Title: Danio rerio GM2 ganglioside activator (gm2a)

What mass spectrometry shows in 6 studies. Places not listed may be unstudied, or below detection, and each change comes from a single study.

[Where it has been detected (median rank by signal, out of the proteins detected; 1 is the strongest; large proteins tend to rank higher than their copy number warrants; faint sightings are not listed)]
liver | no. 1000 of 5200 (1 study)
larval trunk | no. 1300 of 5700 (1 study)
endothelial cells | no. 780 of 2000 (1 study)
embryo | no. 2900 of 4600 (2 studies, 780 to 5100)

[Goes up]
day 28 (late stationary phase) vs day 4 (early exponential phase), in zebrafish PAC2 embryonic cell line cultured cells: 1.8× (n=3)